# Arabidopsis thaliana PAO5 (Probable polyamine oxidase 5) [Q9SU79]

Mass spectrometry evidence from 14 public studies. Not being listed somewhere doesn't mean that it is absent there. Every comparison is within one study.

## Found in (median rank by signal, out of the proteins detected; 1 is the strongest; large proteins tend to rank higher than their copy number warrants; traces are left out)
* root: rank 2300 of 7100 (4 studies, 1500 to 2600)
* leaf: rank 1800 of 2800 (1 study)
* shoot: rank 2700 of 6100 (2 studies, 2700 to 2800)
* seedling: rank 3000 of 5600 (8 studies, middle half 2300 to 3800)

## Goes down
* pNHP1 line vs wild type — leaves of 28-day-old Arabidopsis thaliana plants — 1.6× (n=3)
* pNHP2 line vs wild type — leaves of 28-day-old Arabidopsis thaliana plants — 1.9× (n=3)
* carbon starvation vs control with carbon — Arabidopsis thaliana Col-0 plants — 1.7× (n=4)
* carbon starvation vs control with carbon, in atg5 knockout — Arabidopsis thaliana plants — 1.8× (n=4)
* carbon starvation vs control with carbon, in atg7 knockout — Arabidopsis thaliana plants — 1.8× (n=4)
* carbon starvation vs control with carbon, in atg8 nine-gene mutant — Arabidopsis thaliana plants — 1.5× (n=4)